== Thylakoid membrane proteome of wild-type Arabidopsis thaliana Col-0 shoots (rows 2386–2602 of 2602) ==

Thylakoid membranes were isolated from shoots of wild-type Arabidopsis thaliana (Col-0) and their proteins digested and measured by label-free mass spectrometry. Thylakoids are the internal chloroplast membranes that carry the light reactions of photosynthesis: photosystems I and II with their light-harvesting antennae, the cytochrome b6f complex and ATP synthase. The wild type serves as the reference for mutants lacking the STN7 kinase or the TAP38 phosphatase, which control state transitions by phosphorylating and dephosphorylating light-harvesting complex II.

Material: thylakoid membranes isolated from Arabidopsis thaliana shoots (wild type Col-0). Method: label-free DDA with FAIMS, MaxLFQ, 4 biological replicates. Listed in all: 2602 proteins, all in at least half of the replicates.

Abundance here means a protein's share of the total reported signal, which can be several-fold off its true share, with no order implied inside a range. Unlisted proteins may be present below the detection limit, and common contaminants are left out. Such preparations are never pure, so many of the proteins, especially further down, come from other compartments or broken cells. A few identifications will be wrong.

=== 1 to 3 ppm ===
- ACA1 – Calcium-transporting ATPase 1  usual location: plastid and chloroplast
- ACBP1 – Acyl-CoA-binding domain-containing protein 1  usual location: cell membrane and secreted
- ACC1 – Acetyl-CoA carboxylase 1  usual location: cytoplasm and cytosol
- ANL2 – Homeobox-leucine zipper protein ANTHOCYANINLESS 2  usual location: nucleus
- AP5M – AP-5 complex subunit mu  usual location: cytoplasmic vesicle membrane
- APL2 – Glucose-1-phosphate adenylyltransferase large subunit 2, chloroplastic  usual location: plastid and chloroplast
- At1g05320 – FUNCTIONS IN: molecular_function unknown
- At1g06720 – P-loop containing nucleoside triphosphate hydrolases superfamily protein
- At1g20970 – FUNCTIONS IN: molecular_function unknown
- AT1G29250.1 – Alba DNA/RNA-binding protein
- At1g51540 – Galactose oxidase/kelch repeat superfamily protein
- At1g64650 – Major facilitator superfamily protein
- At2g04865 – Protein MAIN-LIKE 2  usual location: nucleus
- At2g23370 – unknown protein
- At2g25800 – Protein of unknown function (DUF810)
- At2g39750 – Probable methyltransferase PMT11  usual location: Golgi
- At2g45300 – 3-phosphoshikimate 1-carboxyvinyltransferase, chloroplastic  usual location: plastid and chloroplast
- At3g02710 – ARM repeat superfamily protein
- At3g05100 – S-adenosyl-L-methionine-dependent methyltransferases superfamily protein
- At3g07810 – RNA-binding (RRM/RBD/RNP motifs) family protein
- At3g15980 – Coatomer subunit beta'-3  usual location: cytoplasm and Golgi
- At3g19340 – Protein of unknown function (DUF3754)
- At3g20800 – Cell differentiation, Rcd1-like protein
- At3g49140 – Uncharacterized protein At3g49140
- At3g59500 – Integral membrane HRF1 family protein
- At4g10320 – Isoleucine--tRNA ligase, cytoplasmic  usual location: cytoplasm and cytosol
- At4g30990 – ARM repeat superfamily protein
- At4g33625 – FUNCTIONS IN: molecular_function unknown
- At4g33760 – Aspartate--tRNA ligase, chloroplastic/mitochondrial  usual location: plastid and chloroplast
- At5g09995 – unknown protein
- At5g14460 – Pseudouridine synthase family protein
- At5g16730 – WEB family protein At5g16730, chloroplastic  usual location: plastid and chloroplast
- At5g20200 – nucleoporin-related
- At5g20600 – FUNCTIONS IN: molecular_function unknown
- At5g28740 – Tetratricopeptide repeat (TPR)-like superfamily protein
- At5g40450 – unknown protein
- At5g42220 – Ubiquitin-like superfamily protein
- At5g45510 – Probable disease resistance protein At5g45510
- At5g53620 – unknown protein
- At5g56730 – Zinc protease PQQL-like
- ATEXO70D2 – exocyst subunit exo70 family protein D2
- ATRPAC42 – DNA-directed RNA polymerase family protein
- AXR4 – Protein AUXIN RESPONSE 4  usual location: endoplasmic reticulum
- BBD1 – Bifunctional nuclease 1  usual location: nucleus
- BCAT5 – Branched-chain-amino-acid aminotransferase 5, chloroplastic  usual location: plastid and chloroplast
- CAMTA3 – Calmodulin-binding transcription activator 3  usual location: nucleus
- CASP – Protein CASP  usual location: Golgi
- CLPB1 – Chaperone protein ClpB1  usual location: cytoplasm and cytosol
- CML10 – Calmodulin-like protein 10
- CYP71B26 – Cytochrome P450 71B26  usual location: membrane
- CYP94D2 – cytochrome P450, family 94, subfamily D, polypeptide 2
- DDI1 – Protein DNA-DAMAGE INDUCIBLE 1  usual location: cytoplasm and cytosol
- DGS1 – Protein DGS1, mitochondrial  usual location: mitochondrion
- ECT2 – YTH domain-containing protein ECT2  usual location: cytoplasm and nucleus
- EFTS – Elongation factor Ts, mitochondrial  usual location: mitochondrion
- ERD10 – Dehydrin ERD10
- HMGCL – Hydroxymethylglutaryl-CoA lyase, mitochondrial  usual location: mitochondrion
- HOL3 – Probable thiol methyltransferase 2
- KING1 – SNF1-related protein kinase regulatory subunit gamma-1  usual location: mitochondrion
- KOC1 – Protein KINASE OF THE OUTER CHLOROPLAST MEMBRANE 1  usual location: plastid and chloroplast
- LACS1 – Long chain acyl-CoA synthetase 1  usual location: endoplasmic reticulum
- LARP1A – La-related protein 1A  usual location: cytoplasm and p-body
- LIP1 – Lipoyl synthase, mitochondrial  usual location: mitochondrion
- LON2 – Lon protease homolog 2, peroxisomal  usual location: peroxisome
- LOX3 – Lipoxygenase 3, chloroplastic  usual location: plastid and chloroplast
- MCCB – Methylcrotonoyl-CoA carboxylase beta chain, mitochondrial  usual location: mitochondrion
- MCD1 – Protein MULTIPLE CHLOROPLAST DIVISION SITE 1  usual location: plastid and chloroplast
- MP3 – Probable steroid-binding protein 3  usual location: nucleus
- MPK16 – Mitogen-activated protein kinase 16
- MSR2 – Protein MANNAN SYNTHESIS-RELATED 2  usual location: Golgi
- NDB2 – External alternative NAD(P)H-ubiquinone oxidoreductase B2, mitochondrial  usual location: mitochondrion and peroxisome
- NRPA2 – DNA-directed RNA polymerase I subunit 2  usual location: nucleus
- NSN1 – Guanine nucleotide-binding protein-like NSN1  usual location: nucleus and nucleolus
- NUP107 – Nuclear pore complex protein NUP107  usual location: nucleus and nuclear pore complex
- P4H5 – Prolyl 4-hydroxylase 5  usual location: endoplasmic reticulum and Golgi
- PDP3 – PWWP domain-containing protein 3  usual location: nucleus
- pEARLI4 – Arabidopsis phospholipase-like protein (PEARLI 4) family
- PEX22 – Peroxisome biogenesis protein 22  usual location: peroxisome
- PPR336 – Small ribosomal subunit protein mS86 (rPPR1)  usual location: mitochondrion
- PPR4 – Pentatricopeptide repeat-containing protein At5g04810, chloroplastic  usual location: plastid and chloroplast
- PRS3 – Ribose-phosphate pyrophosphokinase 3, chloroplastic  usual location: plastid and chloroplast
- PUMY – Pseudouridine-5'-phosphate glycosidase  usual location: peroxisome
- PXG3 – Probable peroxygenase 3  usual location: microsome membrane and plastid
- QSOX2 – Sulfhydryl oxidase 2  usual location: secreted
- RBL15 – Rhomboid-like protein 15  usual location: membrane
- REC3 – Protein REDUCED CHLOROPLAST COVERAGE 3  usual location: nucleus and cytoplasm
- RFS6 – Probable galactinol--sucrose galactosyltransferase 6
- RH28 – DEAD-box ATP-dependent RNA helicase 28
- RH51 – DEAD-box ATP-dependent RNA helicase 51
- RPT1A – 26S proteasome regulatory subunit 7 homolog A  usual location: cytoplasm and nucleus
- RPT3 – 26S proteasome regulatory subunit 6B homolog  usual location: cytoplasm and nucleus
- RRC1 – Protein RRC1  usual location: nucleus
- SDN3 – Small RNA degrading nuclease 3  usual location: nucleus
- SNL2 – Paired amphipathic helix protein Sin3-like 2  usual location: nucleus
- SPT6 – Transcription elongation factor SPT6 homolog  usual location: nucleus
- SSL3 – Protein STRICTOSIDINE SYNTHASE-LIKE 3  usual location: vacuole
- SSRP1 – FACT complex subunit SSRP1  usual location: nucleus and chromosome
- STKL1 – Transcription factor STKL1  usual location: nucleus
- SYCO – Cysteine--tRNA ligase, chloroplastic/mitochondrial  usual location: plastid and chloroplast
- TNO1 – Trans-Golgi network-localized SYP41-interacting protein 1  usual location: Golgi
- TPS9 – Probable alpha,alpha-trehalose-phosphate synthase [UDP-forming] 9
- UBA2C – UBP1-associated protein 2C  usual location: nucleus
- UCH2 – Ubiquitin carboxyl-terminal hydrolase 2  usual location: nucleus and cytoplasm
- UFD1 – ubiquitin fusion degradation 1
- VPS35A – Vacuolar protein sorting-associated protein 35A  usual location: cytoplasm and endosome membrane
- VPS45 – Vacuolar protein sorting-associated protein 45 homolog  usual location: Golgi and early endosome
- VPS52 – Vacuolar protein sorting-associated protein 52 A  usual location: Golgi and endosome membrane
- VPS54 – Vacuolar protein sorting-associated protein 54, chloroplastic  usual location: Golgi and plastid
- WDL5 – Protein WVD2-like 5  usual location: cytoplasm and cytoskeleton

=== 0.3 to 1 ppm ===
- 4CLL5 – Peroxisomal OPC-8:0-CoA ligase 1  usual location: peroxisome
- AHA3 – ATPase 3, plasma membrane-type  usual location: cell membrane
- ALATS – Alanine--tRNA ligase  usual location: mitochondrion and cytoplasm
- ALDH10A8 – Aminoaldehyde dehydrogenase ALDH10A8, chloroplastic  usual location: cytoplasm and plastid
- At1g10490 – RNA cytidine acetyltransferase 1  usual location: nucleus and nucleolus
- At1g19430 – Probable methyltransferase PMT28  usual location: Golgi
- At1g27430 – GYF domain-containing protein
- At1g29880 – Glycine--tRNA ligase, mitochondrial 1  usual location: mitochondrion and cytoplasm
- At1g31410 – putrescine-binding periplasmic protein-related
- At1g31850 – Probable methyltransferase PMT20  usual location: Golgi
- At1g33490 – unknown protein
- At1g48090 – calcium-dependent lipid-binding family protein
- At1g48950 – C3HC zinc finger-like
- At1g53120 – RNA-binding S4 domain-containing protein
- At1g53430 – Probable LRR receptor-like serine/threonine-protein kinase At1g53430  usual location: membrane
- AT1G61990.1 – Mitochondrial transcription termination factor family protein
- At1g63810 – Nucleolar protein
- At1g64330 – myosin heavy chain-related
- At1g65010 – Putative WEB family protein At1g65010, chloroplastic  usual location: plastid and chloroplast
- At2g02590 – FUNCTIONS IN: molecular_function unknown
- AT2G17930.1 – Phosphatidylinositol 3- and 4-kinase family protein with FAT domain
- At2g28680 – RmlC-like cupins superfamily protein
- At2g31390 – Probable fructokinase-1
- At2g34357 – ARM repeat superfamily protein
- At2g46900 – AT2G46900 protein
- At3g02650 – Small ribosomal subunit protein mS80 (rPPR6)  usual location: mitochondrion
- At3g02760 – Histidine--tRNA ligase, cytoplasmic  usual location: cytoplasm and cytosol
- At3g04470 – Ankyrin repeat family protein
- At3g07180 – GPI transamidase component PIG-S-related
- At3g25150 – Nuclear transport factor 2 (NTF2) family protein with RNA binding (RRM-RBD-RNP motifs) domain
- AT3G26780.1 – Phosphoglycerate mutase family protein
- At3g33530 – Transducin family protein / WD-40 repeat family protein
- At3g55430 – O-Glycosyl hydrolases family 17 protein
- AT3G56750.1 – unknown protein
- At4g11270 – Transducin/WD40 repeat-like superfamily protein
- AT4G15020.1 – hAT transposon superfamily
- At4g15545 – Uncharacterized protein At4g15545
- At4g19610 – nucleotide binding
- At4g36080 – phosphotransferases, alcohol group as acceptor
- At4g38760 – Protein of unknown function (DUF3414)
- AT5G16280.1 – Tetratricopeptide repeat (TPR)-like superfamily protein
- At5g55530 – Calcium-dependent lipid-binding (CaLB domain) family protein
- At5g55960 – unknown protein
- At5g58100 – unknown protein
- BAM9 – Inactive beta-amylase 9  usual location: cytoplasm
- BSL2 – Serine/threonine-protein phosphatase BSL2  usual location: cytoplasm and cell membrane
- CIP7 – COP1-interacting protein 7  usual location: nucleus
- COG6 – Conserved oligomeric Golgi complex subunit 6  usual location: Golgi
- CPSF100 – Cleavage and polyadenylation specificity factor subunit 2  usual location: nucleus and cytoplasm
- CRP1 – Pentatricopeptide repeat-containing protein At5g42310, chloroplastic  usual location: plastid and chloroplast
- CSN4 – COP9 signalosome complex subunit 4  usual location: cytoplasm and nucleus
- CUL4 – Cullin-4  usual location: nucleus
- CYP89A2 – Cytochrome P450 89A2  usual location: membrane
- DRG3 – Developmentally-regulated G-protein 3
- FHY3 – Protein FAR-RED ELONGATED HYPOCOTYL 3  usual location: nucleus
- FTIP4 – FT-interacting protein 4  usual location: endoplasmic reticulum and cytoplasm
- GGAT2 – Glutamate--glyoxylate aminotransferase 2  usual location: peroxisome
- HDA5 – Histone deacetylase 5  usual location: nucleus and cytoplasm
- IPK – Isopentenyl phosphate kinase  usual location: cytoplasm and cytosol
- KIN10 – SNF1-related protein kinase catalytic subunit alpha KIN10  usual location: plastid and chloroplast
- LSF1 – Phosphoglucan phosphatase LSF1, chloroplastic  usual location: plastid and chloroplast
- MAP1A – Methionine aminopeptidase 1A  usual location: cytoplasm
- MS2 – 5-methyltetrahydropteroyltriglutamate--homocysteine methyltransferase 2  usual location: cytoplasm and cytosol
- NAA10 – N-terminal acetyltransferase A complex catalytic subunit NAA10
- NADK2 – NAD kinase 2, chloroplastic  usual location: plastid and chloroplast
- NOC3 – Nucleolar complex-associated protein 3  usual location: nucleus and nucleolus
- NOP2A – 25S rRNA (cytosine-C(5))-methyltransferase NOP2A  usual location: nucleus and nucleolus
- NPF8.3 – Protein NRT1/ PTR FAMILY 8.3  usual location: vacuole
- NUP214 – Nuclear pore complex protein NUP214  usual location: nucleus and nuclear pore complex
- OBGL – GTP-binding protein OBGC, chloroplastic  usual location: plastid and chloroplast
- OTU1 – OVARIAN TUMOR DOMAIN-containing deubiquitinating enzyme 1
- PAC1 – Proteasome subunit alpha type-4-A  usual location: cytoplasm and nucleus
- PDAT1 – Phospholipid:diacylglycerol acyltransferase 1  usual location: membrane
- PEX5 – Peroxisome biogenesis protein 5  usual location: cytoplasm and cytosol
- PMK – Phosphomevalonate kinase, peroxisomal  usual location: peroxisome
- PPC1 – Phosphoenolpyruvate carboxylase 1  usual location: cytoplasm
- PTI12 – PTI1-like tyrosine-protein kinase 2
- PTST2 – Protein PTST homolog 2, chloroplastic  usual location: plastid and chloroplast
- RAF20 – RAF-like serine/threonine-protein kinase 20  usual location: cytoplasm
- RAPTOR1 – Regulatory-associated protein of TOR 1  usual location: cytoplasm
- RH8 – DEAD-box ATP-dependent RNA helicase 8  usual location: cytoplasm and p-body
- SAT3 – Serine acetyltransferase 3, mitochondrial  usual location: mitochondrion
- SCC3 – Sister-chromatid cohesion protein 3  usual location: nucleus and chromosome
- SDH – Sorbitol dehydrogenase  usual location: mitochondrion and cell membrane
- SIGB – RNA polymerase sigma factor sigB  usual location: plastid and chloroplast
- SMC1 – Structural maintenance of chromosomes protein 1  usual location: nucleus and chromosome
- SNX2B – Sorting nexin 2B  usual location: cytoplasm and endosome membrane
- SPP2 – Probable sucrose-phosphatase 2
- SPS2 – Solanesyl diphosphate synthase 2, chloroplastic  usual location: plastid and chloroplast
- SPS4 – Sucrose-phosphate synthase 4
- SQS1 – Squalene synthase 1  usual location: endoplasmic reticulum
- SWEETIE – Protein SWEETIE
- SYD – Chromatin structure-remodeling complex protein SYD  usual location: cytoplasm and nucleus
- UBA2 – Ubiquitin-activating enzyme E1 2
- UNE15 – Late embryogenesis abundant protein (LEA) family protein
- VHA-G2 – V-type proton ATPase subunit G2  usual location: vacuole
- VIR – Protein virilizer homolog  usual location: nucleus and nucleoplasm
- VPS53 – Vacuolar protein sorting-associated protein 53 A  usual location: cytoplasm and Golgi
- WAV2 – Alpha/beta hydrolase domain-containing protein WAV2  usual location: cell membrane
- ZHD5 – Zinc-finger homeodomain protein 5  usual location: nucleus

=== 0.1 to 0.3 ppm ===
- ABCC10 – ABC transporter C family member 10  usual location: membrane
- AT4G00800.1 – transducin family protein / WD-40 repeat family protein
- At4g33540 – metallo-beta-lactamase family protein
- BCA6 – Beta carbonic anhydrase 6, mitochondrial  usual location: mitochondrion
- GCS1 – Mannosyl-oligosaccharide glucosidase GCS1  usual location: endoplasmic reticulum
- PMP – putative type 1 membrane protein
- TRS120 – Trafficking protein particle complex II-specific subunit 120 homolog  usual location: Golgi and early endosome
- XI-I – Myosin-15  usual location: cytoplasm and nucleus